== Mus musculus Rho-related GTP-binding protein RhoN (Rnd2) ==

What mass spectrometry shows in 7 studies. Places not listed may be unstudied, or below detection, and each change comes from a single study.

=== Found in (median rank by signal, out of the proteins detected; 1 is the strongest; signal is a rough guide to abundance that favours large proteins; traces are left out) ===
- spinal cord — rank 4000 of 6900 (1 study)
- cerebral cortex — rank 5300 of 8600 (1 study)
- testis — rank 5500 of 8600 (1 study)
- brain — rank 6100 of 9900 (1 study)
- primary neurons — rank 6300 of 9200 (1 study)

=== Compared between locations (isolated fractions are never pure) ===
- cerebellum vs frontal cortex — Mus musculus — 1.9× higher (n=8)
- dorsal spinal cord vs dorsal root ganglia — Mus musculus — quantified only in Spinal cord (n=6)